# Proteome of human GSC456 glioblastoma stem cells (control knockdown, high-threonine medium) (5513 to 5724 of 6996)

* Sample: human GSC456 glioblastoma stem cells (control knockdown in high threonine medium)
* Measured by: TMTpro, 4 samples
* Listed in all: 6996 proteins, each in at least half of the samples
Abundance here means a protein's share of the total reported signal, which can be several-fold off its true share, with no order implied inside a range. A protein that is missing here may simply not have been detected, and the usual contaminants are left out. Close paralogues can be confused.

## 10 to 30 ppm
* AADAT
* ABL1
* ADAP1
* ADAT2
* ADCY9
* ADSS1
* AMBRA1
* AMD1
* AP1S2
* AP4M1
* ARL10
* ARV1
* ATP13A3
* ATP6V1G2
* BET1L
* BMPR1A
* BORCS7
* C5orf24
* CA13
* CBY1
* CCM2
* CCNY
* CENPH
* CEP192
* CFAP410
* CHAC2
* CHD2
* CHPF2
* CIT
* CIZ1
* CKAP2
* CLEC16A
* CLN6
* COMMD8
* COX20
* CPPED1
* CRELD1
* CRIPT
* CRTC3
* CTU1
* CUEDC1
* CYBC1
* DCAF6
* DCTN5
* DDA1
* DERL1
* DES
* DESI1
* DNLZ
* DNM3
* DPF3
* EBAG9
* EIF1AD
* ELP5
* ENPP1
* ETFRF1
* EXT2
* FAH
* FAM126A
* FAM168A
* FAM185A
* FAM193A
* FAR1
* FBXO21
* FBXW9
* FDX2
* GALNT11
* GATAD1
* GGCX
* GINS2
* GLRX
* GMPR
* GPAA1
* GPN1
* H7C0S8 (Argininosuccinate lyase)
* HDAC4
* HMGCR
* HNRNPA1L2
* HS6ST2
* ICE2
* IDS
* IFT43
* INSR
* ITFG2
* KDM2B
* KDM6A
* KIF14
* KLHL13
* KNL1
* LDLRAP1
* LRRC4B
* LYN
* LYSMD2
* MACIR
* MANEAL
* MAP9
* ME3
* MED22
* MED24
* METTL9
* MIER1
* MKI67
* MLX
* MRM1
* MRM2
* MT-ATP6
* MT-CO1
* NAA20
* NBN
* NCKIPSD
* NDUFB3
* NFIB
* NHP2
* NIN
* NPTX2
* NPTXR
* NRF1
* NRM
* NSMCE1
* NT5E
* NUMBL
* OFD1
* OGFOD3
* OXLD1
* PABIR2
* PCDHGB5
* PDCL
* PET100
* PIP5K1C
* POLB
* POLR2D
* PPCDC
* PPTC7
* PRIMPOL
* PRKAA2
* PRODH
* PRR14L
* PRR3
* PRUNE2
* PTRH1
* PUS10
* R3HDM2
* R3HDM4
* RAB3A
* RAD54L2
* RAP2B
* RBMX2
* RGMA
* RGPD8
* RGS14
* RNASEH1
* RNF138
* RPS6KB2
* RPUSD3
* SCAMP2
* SCAPER
* SDK1
* SERGEF
* SEZ6L2
* SFT2D3
* SHC3
* SLC22A18
* SLC25A46
* SLC33A1
* SLC43A2
* SLC47A1
* SLC52A2
* SMPDL3A
* SNIP1
* SNX13
* SPNS1
* SRR
* STARD3NL
* STK32C
* STX3
* SUGCT
* SUZ12
* SYVN1
* TAF5L
* TBC1D22A
* TIMM22
* TLE1
* TMEM63A
* TMEM63B
* TMEM68
* TNIK
* TOP3B
* TRIM14
* TRIM4
* TRIM5
* TRUB2
* TSC22D2
* TTC3
* TTC8
* TXNRD3
* UBE2G2
* UEVLD
* UROS
* USP28
* USP54
* UTP15
* UXS1
* VPS13A
* WDR55
* WWP2
* WWTR1
* YIF1A
* ZBTB10
* ZFC3H1
* ZFHX4
* ZNF330
* ZNF687